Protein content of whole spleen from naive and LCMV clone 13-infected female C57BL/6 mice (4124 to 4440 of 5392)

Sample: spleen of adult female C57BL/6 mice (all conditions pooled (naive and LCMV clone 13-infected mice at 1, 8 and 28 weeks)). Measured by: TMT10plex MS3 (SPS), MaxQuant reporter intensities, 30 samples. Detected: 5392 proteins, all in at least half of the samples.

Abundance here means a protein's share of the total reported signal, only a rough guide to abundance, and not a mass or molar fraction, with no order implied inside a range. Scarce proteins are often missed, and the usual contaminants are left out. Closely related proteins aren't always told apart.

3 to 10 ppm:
Acot11 – Acyl-coenzyme A thioesterase 11 [Q8VHQ9]
Acox1 – Peroxisomal acyl-coenzyme A oxidase 1 [Q9R0H0]
Aftph – Aftiphilin [Q80WT5]
Aldh1l2 – Mitochondrial 10-formyltetrahydrofolate dehydrogenase [Q8K009]
Alg1 – Chitobiosyldiphosphodolichol beta-mannosyltransferase [Q921Q3]
Alkbh5 – RNA demethylase ALKBH5 [Q3TSG4]
Alox5ap – Arachidonate 5-lipoxygenase-activating protein [P30355]
Anapc4 – Anaphase-promoting complex subunit 4 [Q91W96]
Ap1s2 – AP-1 complex subunit sigma-2 [Q9DB50]
Aph1a – Gamma-secretase subunit APH-1A [Q8BVF7]
Apoc3 – Apolipoprotein C-III [P33622]
Appl2 – DCC-interacting protein 13-beta [Q8K3G9]
Arb2a – Cotranscriptional regulator ARB2A [Q3TNH5]
Arfrp1 – ADP-ribosylation factor-related protein 1 [Q8BXL7]
Arl14ep – ARL14 effector protein [Q8BIX3]
Arl6ip4 – ADP-ribosylation factor-like protein 6-interacting protein 4 [Q9JM93]
Ascc1 – Activating signal cointegrator 1 complex subunit 1 [Q9D8Z1]
Atad2 – ATPase family AAA domain-containing protein 2 [Q8CDM1]
Atg4b – Cysteine protease ATG4B [Q8BGE6]
Atxn2 – Ataxin-2 [O70305]
Atxn3 – Ataxin-3 [Q9CVD2]
Auh – Methylglutaconyl-CoA hydratase, mitochondrial [Q9JLZ3]
Bag2 – BAG family molecular chaperone regulator 2 [Q91YN9]
Bag3 – BAG family molecular chaperone regulator 3 [Q9JLV1]
Bckdha – 2-oxoisovalerate dehydrogenase subunit alpha, mitochondrial [P50136]
Bcl2l13 – Bcl-2-like protein 13 [P59017]
Bmp2k – BMP-2-inducible protein kinase [Q91Z96]
Bnip1 – Vesicle transport protein SEC20 [Q6QD59]
Bola2 – BolA-like protein 2 [Q8BGS2]
C1qa – Complement C1q subcomponent subunit A [P98086]
C1s1/C1s2 – Complement C1s-1 subcomponent [Q8CG14]
Cadm4 – Cell adhesion molecule 4 [Q8R464]
Cant1 – Soluble calcium-activated nucleotidase 1 [Q8VCF1]
Ccdc88c – Protein Daple [Q6VGS5]
Ccnt1 – Cyclin-T1 [Q9QWV9]
Cd247 – T-cell surface glycoprotein CD3 zeta chain [P24161]
Cd5l – CD5 antigen-like [Q9QWK4]
Cd63 – CD63 antigen [P41731]
Cd8b – T-cell surface glycoprotein CD8 beta chain [P10300]
Cdc42ep4 – Cdc42 effector protein 4 [Q9JM96]
Cdyl – Chromodomain Y-like protein [Q9WTK2]
Chchd4 – Mitochondrial intermembrane space import and assembly protein 40 [Q8VEA4]
Chd1 – Chromodomain-helicase-DNA-binding protein 1 [P40201]
Chd1l – Chromodomain-helicase-DNA-binding protein 1-like [Q9CXF7]
Chkb – Choline/ethanolamine kinase [O55229]
Ciao3 – Cytosolic iron-sulfur assembly component 3 [Q7TMW6]
Cma1 – Chymase [P21844]
Cmah – Cytidine monophosphate-N-acetylneuraminic acid hydroxylase [Q61419]
Coasy – Bifunctional coenzyme A synthase [Q9DBL7]
Cobll1 – Cordon-bleu protein-like 1 [Q3UMF0]
Cog6 – Conserved oligomeric Golgi complex subunit 6 [Q8R3I3]
Cog7 – Conserved oligomeric Golgi complex subunit 7 [Q3UM29]
Col6a6 – Collagen alpha-6(VI) chain [Q8C6K9]
Commd5 – COMM domain-containing protein 5 [Q8R395]
Cpa2 – Carboxypeptidase A2 [Q504N0]
Crbn – Protein cereblon [Q8C7D2]
Csnk1g3/Csnk1g2 – Casein kinase I isoform gamma-3 [Q8C4X2]
Cttnbp2nl – CTTNBP2 N-terminal-like protein [Q99LJ0]
Cygb – Cytoglobin [Q9CX80]
Daam2 – Disheveled-associated activator of morphogenesis 2 [Q80U19]
Dck – Deoxycytidine kinase [P43346]
Dcp1a – mRNA-decapping enzyme 1A [Q91YD3]
Dcun1d5 – DCN1-like protein 5 [Q9CXV9]
Ddah1 – N(G),N(G)-dimethylarginine dimethylaminohydrolase 1 [Q9CWS0]
Ddx51 – ATP-dependent RNA helicase DDX51 [Q6P9R1]
Ddx54 – ATP-dependent RNA helicase DDX54 [Q8K4L0]
Dennd6a – Protein DENND6A [Q8BH65]
Dop1b – Protein DOP1B [Q3UHQ6]
Dpagt1 – UDP-N-acetylglucosamine--dolichyl-phosphate N-acetylglucosaminephosphotransferase [P42867]
Dph7 – Diphthine methyltransferase [Q9CYU6]
Eef1akmt2 – EEF1A lysine methyltransferase 2 [Q9D853]
Eif4e3 – Eukaryotic translation initiation factor 4E type 3 [Q9DBB5]
Emc4 – ER membrane protein complex subunit 4 [Q9CZX9]
Endog – Endonuclease G, mitochondrial [O08600]
Ep300 – Histone acetyltransferase p300 [B2RWS6]
Erc1 – ELKS/Rab6-interacting/CAST family member 1 [Q99MI1]
Ercc4 – DNA repair endonuclease XPF [Q9QZD4]
Erp27 – Endoplasmic reticulum resident protein 27 [Q9D8U3]
Esam – Endothelial cell-selective adhesion molecule [Q925F2]
Exog – Nuclease EXOG, mitochondrial [Q8C163]
F10 – Coagulation factor X [O88947]
Faah – Fatty-acid amide hydrolase 1 [O08914]
Fam151a – Protein FAM151A [Q8QZW3]
Fam162a – Protein FAM162A [Q9D6U8]
Farp1 – FERM, ARHGEF and pleckstrin domain-containing protein 1 [F8VPU2]
Fcho1 – F-BAR domain only protein 1 [Q8K285]
Fli1/Fev/Erg – Friend leukemia integration 1 transcription factor [P26323]
Fmod – Fibromodulin [P50608]
Fntb – Protein farnesyltransferase subunit beta [Q8K2I1]
Foxk1 – Forkhead box protein K1 [P42128]
Frmd4a – FERM domain-containing protein 4A [Q8BIE6]
Galc – Galactocerebrosidase [P54818]
Gcc1 – GRIP and coiled-coil domain-containing protein 1 [Q9D4H2]
Gcdh – Glutaryl-CoA dehydrogenase, mitochondrial [Q60759]
Gcsh – Glycine cleavage system H protein, mitochondrial [Q91WK5]
Gdpgp1 – GDP-D-glucose phosphorylase 1 [Q3TLS3]
Gfm2 – Ribosome-releasing factor 2, mitochondrial [Q8R2Q4]
Gle1 – mRNA export factor GLE1 [Q8R322]
Gmeb2 – Glucocorticoid modulatory element-binding protein 2 [P58929]
Gna12 – Guanine nucleotide-binding protein subunit alpha-12 [P27600]
Gnpat – Dihydroxyacetone phosphate acyltransferase [P98192]
Golm1 – Golgi membrane protein 1 [Q91XA2]
Gp1bb – Platelet glycoprotein Ib beta chain [P56400]
Gpalpp1 – GPALPP motifs-containing protein 1 [Q69ZC8]
Gpatch11 – G patch domain-containing protein 11 [Q3UFS4]
Gpcpd1 – Glycerophosphocholine phosphodiesterase GPCPD1 [Q8C0L9]
Gstt3 – Glutathione S-transferase theta-3 [Q99L20]
Gulp1 – PTB domain-containing engulfment adapter protein 1 [Q8K2A1]
Gypa – Glycophorin-A [P14220]
Hddc2 – 5'-deoxynucleotidase HDDC2 [Q3SXD3]
Hemgn – Hemogen [Q9ERZ0]
Hint2 – Adenosine 5'-monophosphoramidase HINT2 [Q9D0S9]
Hps3 – BLOC-2 complex member HPS3 [Q91VB4]
Ifi205a – Interferon-activable protein 205-A [Q8CGE8]
Igkv12-41 – Immunoglobulin kappa chain variable 12-41 [P01635]
Ints14 – Integrator complex subunit 14 [Q8R3P6]
Kalrn – Kalirin [A2CG49]
Kat6a – Histone acetyltransferase KAT6A [Q8BZ21]
Kctd10 – BTB/POZ domain-containing adapter for CUL3-mediated RhoA degradation protein 3 [Q922M3]
Kpna6 – Importin subunit alpha-7 [O35345]
Kri1 – Protein KRI1 homolog [Q8VDQ9]
Krit1 – Krev interaction trapped protein 1 [Q6S5J6]
Lancl1 – Glutathione S-transferase LANCL1 [O89112]
Larp4b – La-related protein 4B [Q6A0A2]
Limk2 – LIM domain kinase 2 [O54785]
Lims2 – LIM and senescent cell antigen-like-containing domain protein 2 [Q91XD2]
Lin54 – Protein lin-54 homolog [Q571G4]
Lrrk1 – Leucine-rich repeat serine/threonine-protein kinase 1 [Q3UHC2]
Ly75 – Lymphocyte antigen 75 [Q60767]
Macrod1 – ADP-ribose glycohydrolase MACROD1 [Q922B1]
Mafk – Transcription factor MafK [Q61827]
Map3k20 – Mitogen-activated protein kinase kinase kinase 20 [Q9ESL4]
Mark3/Mark1 – MAP/microtubule affinity-regulating kinase 3 [Q03141]
Mbd1 – Methyl-CpG-binding domain protein 1 [Q9Z2E2]
Mbd3 – Methyl-CpG-binding domain protein 3 [Q9Z2D8]
Mcm3ap – Germinal-center associated nuclear protein [Q9WUU9]
Mcrs1 – Microspherule protein 1 [Q99L90]
Mcur1 – Mitochondrial calcium uniporter regulator 1 [Q9CXD6]
Med24 – Mediator of RNA polymerase II transcription subunit 24 [Q99K74]
Mettl16 – RNA N(6)-adenosine-methyltransferase METTL16 [Q9CQG2]
Mien1 – Migration and invasion enhancer 1 [Q9CQ86]
Mindy1 – Ubiquitin carboxyl-terminal hydrolase MINDY-1 [Q76LS9]
Mknk1 – MAP kinase-interacting serine/threonine-protein kinase 1 [O08605]
Mlycd – Malonyl-CoA decarboxylase, mitochondrial [Q99J39]
Mocs3 – Adenylyltransferase and sulfurtransferase MOCS3 [A2BDX3]
Mrpl44 – Large ribosomal subunit protein mL44 [Q9CY73]
Mrpl47 – Large ribosomal subunit protein uL29m [Q8K2Y7]
Mrps2 – Small ribosomal subunit protein uS2m [Q924T2]
Mrps23 – Small ribosomal subunit protein mS23 [Q8VE22]
Mrps35 – Small ribosomal subunit protein mS35 [Q8BJZ4]
Mrrf – Ribosome-recycling factor, mitochondrial [Q9D6S7]
Mrtfb/Myocd/Mrtfa – Myocardin-related transcription factor B [P59759]
Mta3 – Metastasis-associated protein MTA3 [Q924K8]
Mtco1 – Cytochrome c oxidase subunit 1 [P00397]
Mtif2 – Translation initiation factor IF-2, mitochondrial [Q91YJ5]
Mtmr3 – Phosphatidylinositol-3,5-bisphosphate 3-phosphatase MTMR3 [Q8K296]
Mtss1 – Protein MTSS 1 [Q8R1S4]
Mvb12a – Multivesicular body subunit 12A [Q78HU3]
Mxra8 – Matrix remodeling-associated protein 8 [Q9DBV4]
Myadm – Myeloid-associated differentiation marker [O35682]
Naa20 – N-alpha-acetyltransferase 20 [P61600]
Nanp – N-acylneuraminate-9-phosphatase [Q9CPT3]
Nav1 – Neuron navigator 1 [Q8CH77]
Ndc1 – Nucleoporin NDC1 [Q8VCB1]
Ndrg2 – Protein NDRG2 [Q9QYG0]
Ndufv3 – NADH dehydrogenase [ubiquinone] flavoprotein 3, mitochondrial [Q8BK30]
Nfkbia – NF-kappa-B inhibitor alpha [Q9Z1E3]
Nfrkb – Nuclear factor related to kappa-B-binding protein [Q6PIJ4]
Nipsnap1 – Protein NipSnap homolog 1 [O55125]
Nol10 – Nucleolar protein 10 [Q5RJG1]
Nol12 – Nucleolar protein 12 [Q8BG17]
Nol9 – Polynucleotide 5'-hydroxyl-kinase NOL9 [Q3TZX8]
Nop53 – Ribosome biogenesis protein NOP53 [Q8BK35]
Nrf1 – Nuclear respiratory factor 1 [Q9WU00]
Nsa2 – Ribosome biogenesis protein NSA2 homolog [Q9CR47]
Nsmce2 – E3 SUMO-protein ligase NSE2 [Q91VT1]
Nufip2 – FMR1-interacting protein NUFIP2 [Q5F2E7]
Nup58 – Nucleoporin p58/p45 [Q8R332]
Oas3 – 2'-5'-oligoadenylate synthase 3 [Q8VI93]
Odr4 – Protein odr-4 homolog [Q4PJX1]
Ostm1 – Osteopetrosis-associated transmembrane protein 1 [Q8BGT0]
Otud4 – OTU domain-containing protein 4 [B2RRE7]
Otulinl – Inactive ubiquitin thioesterase OTULINL [Q3TVP5]
Ovca2 – Esterase OVCA2 [Q9D7E3]
P01630 – Ig kappa chain V-II region 7S34.1
P01636 – Ig kappa chain V-V region MOPC 149
P01656 – Ig kappa chain V-III region MOPC 70
P01852 – T-cell receptor beta-1 chain C region
Pacs2 – Phosphofurin acidic cluster sorting protein 2 [Q3V3Q7]
Padi2 – Protein-arginine deiminase type-2 [Q08642]
Padi4 – Protein-arginine deiminase type-4 [Q9Z183]
Pan3 – PAN2-PAN3 deadenylation complex subunit Pan3 [Q640Q5]
Pbxip1 – Pre-B-cell leukemia transcription factor-interacting protein 1 [Q3TVI8]
Pde3a – cGMP-inhibited 3',5'-cyclic phosphodiesterase 3A [Q9Z0X4]
Pde6d – Retinal rod rhodopsin-sensitive cGMP 3',5'-cyclic phosphodiesterase subunit delta [O55057]
Pdzd8 – PDZ domain-containing protein 8 [B9EJ80]
Pef1 – Peflin [Q8BFY6]
Pex16 – Peroxisomal membrane protein PEX16 [Q91XC9]
Pex5 – Peroxisomal targeting signal 1 receptor [O09012]
Pfn2 – Profilin-2 [Q9JJV2]
Phax – Phosphorylated adapter RNA export protein [Q9JJT9]
Phc2 – Polyhomeotic-like protein 2 [Q9QWH1]
Pi4k2a – Phosphatidylinositol 4-kinase type 2-alpha [Q2TBE6]
Pik3cb – Phosphatidylinositol 4,5-bisphosphate 3-kinase catalytic subunit beta isoform [Q8BTI9]
Pkn2 – Serine/threonine-protein kinase N2 [Q8BWW9]
Pnisr – Arginine/serine-rich protein PNISR [A2AJT4]
Poglut3 – Protein O-glucosyltransferase 3 [G5E897]
Polr1a – DNA-directed RNA polymerase I subunit RPA1 [O35134]
Polr1b – DNA-directed RNA polymerase I subunit RPA2 [P70700]
Ppfibp2 – Liprin-beta-2 [O35711]
Prim1 – DNA primase small subunit [P20664]
Pros1 – Vitamin K-dependent protein S [Q08761]
Prtn3 – Myeloblastin [Q61096]
Psen1 – Presenilin-1 [P49769]
Psme4 – Proteasome activator complex subunit 4 [Q5SSW2]
Pstpip1 – Proline-serine-threonine phosphatase-interacting protein 1 [P97814]
Pstpip2 – Proline-serine-threonine phosphatase-interacting protein 2 [Q99M15]
Ptpmt1 – Phosphatidylglycerophosphatase and protein-tyrosine phosphatase 1 [Q66GT5]
Ptpn7 – Tyrosine-protein phosphatase non-receptor type 7 [Q8BUM3]
Pwp1 – Periodic tryptophan protein 1 homolog [Q99LL5]
Q8R3Y5 – Uncharacterized protein C19orf47 homolog
Rab13 – Ras-related protein Rab-13 [Q9DD03]
Rab31 – Ras-related protein Rab-31 [Q921E2]
Rab3a – Ras-related protein Rab-3A [P63011]
Rab6b – Ras-related protein Rab-6B [P61294]
Ralbp1 – RalA-binding protein 1 [Q62172]
Ranbp9 – Ran-binding protein 9 [P69566]
Rap1gap2 – Rap1 GTPase-activating protein 2 [Q5SVL6]
Rbpj – Recombining binding protein suppressor of hairless [P31266]
Rbx1 – E3 ubiquitin-protein ligase RBX1 [P62878]
Rcbtb2 – RCC1 and BTB domain-containing protein 2 [Q99LJ7]
Reep3 – Receptor expression-enhancing protein 3 [Q99KK1]
Relb – Transcription factor RelB [Q04863]
Relch – RAB11-binding protein RELCH [Q148V7]
Rgs18 – Regulator of G-protein signaling 18 [Q99PG4]
Rhot2 – Mitochondrial Rho GTPase 2 [Q8JZN7]
Riok1 – Serine/threonine-protein kinase RIO1 [Q922Q2]
Rnf214 – RING finger protein 214 [Q8BFU3]
Rpap1 – RNA polymerase II-associated protein 1 [Q80TE0]
Rpf1 – Ribosome production factor 1 [Q7TND5]
Rptor – Regulatory-associated protein of mTOR [Q8K4Q0]
Rpusd2 – Pseudouridylate synthase RPUSD2 [Q149F1]
Rsbn1 – Lysine-specific demethylase 9 [Q80T69]
Runx1 – Runt-related transcription factor 1 [Q03347]
Rusf1 – RUS family member 1 [Q91W34]
Sars2 – Serine--tRNA ligase, mitochondrial [Q9JJL8]
Scaf1 – Splicing factor, arginine/serine-rich 19 [Q5U4C3]
Scaf8 – SR-related and CTD-associated factor 8 [Q6DID3]
Scrib – Protein scribble homolog [Q80U72]
Sdc4 – Syndecan-4 [O35988]
Selenos – Selenoprotein S [Q9BCZ4]
Senp3 – Sentrin-specific protease 3 [Q9EP97]
Serpinb2 – Plasminogen activator inhibitor 2, macrophage [P12388]
Serpinb8 – Serpin B8 [O08800]
Sfswap – Splicing factor, suppressor of white-apricot homolog [Q3USH5]
Shank3 – SH3 and multiple ankyrin repeat domains protein 3 [Q4ACU6]
Skap1 – Src kinase-associated phosphoprotein 1 [Q3UUV5]
Slc25a35 – Solute carrier family 25 member 35 [Q5SWT3]
Slc25a46 – Mitochondrial outer membrane protein SLC25A46 [Q9CQS4]
Slc30a5 – Proton-coupled zinc antiporter SLC30A5 [Q8R4H9]
Slc37a2 – Glucose-6-phosphate exchanger SLC37A2 [Q9WU81]
Slco2b1 – Solute carrier organic anion transporter family member 2B1 [Q8BXB6]
Smg6 – Telomerase-binding protein EST1A [P61406]
Snrpc – U1 small nuclear ribonucleoprotein C [Q62241]
Snx17 – Sorting nexin-17 [Q8BVL3]
Spns1 – Protein spinster homolog 1 [Q8R0G7]
Srbd1 – S1 RNA-binding domain-containing protein 1 [Q497V5]
Stab1 – Stabilin-1 [Q8R4Y4]
Stambp – STAM-binding protein [Q9CQ26]
Stard10 – START domain-containing protein 10 [Q9JMD3]
Steep1 – STING ER exit protein [Q8VDP2]
Stk11ip – Serine/threonine-protein kinase 11-interacting protein [Q3TAA7]
Ston1 – Stonin-1 [Q8CDJ8]
Stub1 – E3 ubiquitin-protein ligase CHIP [Q9WUD1]
Suds3 – Sin3 histone deacetylase corepressor complex component SDS3 [Q8BR65]
Tapt1 – Transmembrane anterior posterior transformation protein 1 [Q4VBD2]
Tatdn1 – Deoxyribonuclease TATDN1 [Q6P8M1]
Tbc1d8b – TBC1 domain family member 8B [A3KGB4]
Tbcc – Tubulin-specific chaperone C [Q8VCN9]
Tbck – TBC domain-containing protein kinase-like protein [Q8BM85]
Tcf7/Lef1/Tcf7l2/… – Transcription factor 7 [Q00417]
Timm13 – Mitochondrial import inner membrane translocase subunit Tim13 [P62075]
Tln2 – Talin-2 [Q71LX4]
Tlr2 – Toll-like receptor 2 [Q9QUN7]
Tlr3 – Toll-like receptor 3 [Q99MB1]
Tmcc2 – Transmembrane and coiled-coil domains protein 2 [Q80W04]
Tmco1 – Calcium load-activated calcium channel [Q921L3]
Tmem208 – Transmembrane protein 208 [Q9CR96]
Tmem209 – Transmembrane protein 209 [Q8BRG8]
Trafd1 – TRAF-type zinc finger domain-containing protein 1 [Q3UDK1]
Trappc1 – Trafficking protein particle complex subunit 1 [Q5NCF2]
Trex1 – Three-prime repair exonuclease 1 [Q91XB0]
Trim30a – Tripartite motif-containing protein 30A [P15533]
Trim65 – E3 ubiquitin-protein ligase TRIM65 [Q8BFW4]
Ttc4 – Tetratricopeptide repeat protein 4 [Q8R3H9]
Ttc5 – Tetratricopeptide repeat protein 5 [Q99LG4]
Tubgcp3 – Gamma-tubulin complex component 3 [P58854]
Txn2 – Thioredoxin, mitochondrial [P97493]
Txndc9 – Thioredoxin domain-containing protein 9 [Q9CQ79]
Ube2b – Ubiquitin-conjugating enzyme E2 B [P63147]
Ube2g1 – Ubiquitin-conjugating enzyme E2 G1 [P62254]
Ubqln4 – Ubiquilin-4 [Q99NB8]
Usp16 – Ubiquitin carboxyl-terminal hydrolase 16 [Q99LG0]
Usp3 – Ubiquitin carboxyl-terminal hydrolase 3 [Q91W36]
Vps28 – Vacuolar protein sorting-associated protein 28 homolog [Q9D1C8]
Washc1 – WASH complex subunit 1 [Q8VDD8]
Washc3 – WASH complex subunit 3 [Q9CR27]
Wdhd1 – WD repeat and HMG-box DNA-binding protein 1 [P59328]
Wdr45b – WD repeat domain phosphoinositide-interacting protein 3 [Q9CR39]
Wdr74 – WD repeat-containing protein 74 [Q8VCG3]
Whr1 – Winged helix repair factor 1 [Q9JHN8]
Yipf1 – Protein YIPF1 [Q91VU1]
Ythdf2 – YTH domain-containing family protein 2 [Q91YT7]
Zgpat – Zinc finger CCCH-type with G patch domain-containing protein [Q8VDM1]
Zmynd11 – Zinc finger MYND domain-containing protein 11 [Q8R5C8]
Znf143 – Zinc finger protein 143 [O70230]
Znf148 – Zinc finger protein 148 [Q61624]